== Rattus norvegicus Gclm, Glutamate--cysteine ligase regulatory subunit [P48508] ==

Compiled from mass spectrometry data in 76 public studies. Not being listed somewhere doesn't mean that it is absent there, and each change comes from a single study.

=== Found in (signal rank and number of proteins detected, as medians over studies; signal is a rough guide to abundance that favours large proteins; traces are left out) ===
- urine | rank 79 of 1900 (1 study)
- kidney | rank 120 of 4000 (6 studies, 27 to 2100)
- kidney tubules | rank 440 of 5900 (1 study)
- spermatids | rank 380 of 4200 (1 study)
- spermatocytes | rank 550 of 4300 (1 study)
- PC12 cells | rank 560 of 3600 (3 studies, 350 to 970)
- primary hepatocytes | rank 520 of 2200 (1 study)
- blood | rank 420 of 1400 (1 study)
- glomerulus | rank 1000 of 6200 (1 study)
- cultured neuronal cells | rank 1000 of 6300 (1 study)
- trigeminal ganglion | rank 920 of 4800 (1 study)
- liver | rank 780 of 3300 (13 studies, middle half 660 to 950)
- cerebrospinal fluid | rank 450 of 990 (1 study)
- primitive heart tube | rank 1200 of 7100 (1 study)
- spleen | rank 800 of 2600 (1 study)
- testis | rank 910 of 3000 (4 studies, 800 to 1200)
- INS-1 832/13 cells | rank 1100 of 3200 (1 study)
- cerebellar white matter | rank 1400 of 4900 (1 study)
- heart primordium | rank 1700 of 7200 (1 study)
- lung | rank 1500 of 5100 (3 studies, 1100 to 2400)
- right atrium | rank 1600 of 5700 (1 study)
- left atrium | rank 1600 of 5600 (1 study)
- NR8383 cells | rank 1800 of 6000 (1 study)
- INS-1 cells | rank 1700 of 5000 (1 study)
- spinal cord | rank 1800 of 5500 (4 studies, 1100 to 2200)
- right ventricle | rank 1800 of 5300 (1 study)
- ovary | rank 1200 of 2400 (1 study)
- cerebellum molecular layer | rank 1900 of 5100 (1 study)
- Sertoli cells | rank 1800 of 4400 (1 study)
- oligodendrocyte precursor cells | rank 1600 of 3400 (1 study)
- RCS cells | rank 1600 of 3400 (1 study)
- brain | rank 1600 of 3200 (6 studies, 1400 to 3100)
- INS-1E cells | rank 2900 of 10000 (1 study)
- left ventricle | rank 2100 of 5400 (1 study)
- cortical neurons | rank 2100 of 4700 (1 study)
- neurointermediate lobe of pituitary | rank 2600 of 7400 (2 studies, 2400 to 2900)
- cardiomyocytes | rank 2000 of 4000 (3 studies, 1100 to 2000)
- heart | rank 2000 of 4200 (7 studies, 1000 to 2500)
- medial amygdala | rank 2100 of 4500 (1 study)
- cochlea | rank 1400 of 2000 (1 study)
- astrocytes | rank 1900 of 3700 (1 study)
- heart left ventricle | rank 1900 of 3400 (3 studies, 1500 to 2000)
- prostate | rank 2100 of 3900 (1 study)
- medial prefrontal cortex | rank 2300 of 4500 (1 study)
- thymus | rank 2200 of 3800 (1 study)
- lateral septum | rank 2200 of 3800 (1 study)
- hippocampus | rank 2600 of 4800 (7 studies, 1800 to 3400)
- frontal cortex | rank 2900 of 5800 (2 studies, 2700 to 3000)
- submandibular gland | rank 2700 of 4700 (1 study)
- cerebral cortex | rank 2700 of 3900 (1 study)
- atrial cardiomyocytes | rank 3000 of 4400 (1 study)

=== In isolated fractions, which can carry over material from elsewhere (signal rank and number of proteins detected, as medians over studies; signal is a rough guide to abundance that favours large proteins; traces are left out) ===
- juxtamedullary renal cortex, depleted of abundant proteins | rank 64 of 1500 (1 study)
- outer renal cortex, depleted of abundant proteins | rank 150 of 1500 (1 study)
- cultured neuronal cells, culture medium | rank 780 of 2900 (1 study)
- INS-1E cells, cytoplasm | rank 1300 of 6800 (1 study)
- liver, microsomes | rank 1500 of 5400 (1 study)

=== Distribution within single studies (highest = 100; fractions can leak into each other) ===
- kidney 100, liver 19, testis 4, spleen 4, down to skeletal muscle 1
- kidney 100, testis 3, lung 2, skeletal muscle 1
- kidney 100, liver 74, testis 29, brain 20
- fractions of INS-1E cells: cytoplasm 100, whole 31, nucleus 1

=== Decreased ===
- liver of adult female Wistar rats | pregnancy (day 18 of gestation) vs non-pregnant | 1.8× (n=7)

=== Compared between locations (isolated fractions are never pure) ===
- Rattus norvegicus | brain vs liver | 4.4× lower (n=3)
- Rattus norvegicus INS-1E cells | cytoplasm vs total lysate | 2.5× higher (n=3)
- Rattus norvegicus INS-1E cells | nucleus vs total lysate | 25× lower (n=3)
- Rattus norvegicus | kidney vs lung | 51× higher (n=8, technical repeats)
- Rattus norvegicus | tubules vs glomeruli, after ex vivo perifusion | 4.4× higher (n=3)
- Rattus norvegicus | liver vs brain | 12× higher (n=8, technical repeats)
- Rattus norvegicus | lung vs kidney | 43× lower (n=4)
- Rattus norvegicus | skeletal muscle vs liver, both fresh frozen | 3× lower (n=4)
- Rattus norvegicus | leg muscle vs kidney | 110× lower (n=4)
- Rattus norvegicus | testis vs kidney | 30× lower (n=4)
- Rattus norvegicus | testis vs liver | 2.5× lower (n=3)

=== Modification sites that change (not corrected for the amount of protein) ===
- S103 phosphorylation (P48508): kidney of Wistar rats | cyclosporine A (3 weeks) vs saline vehicle | 1.5× lower (n=4)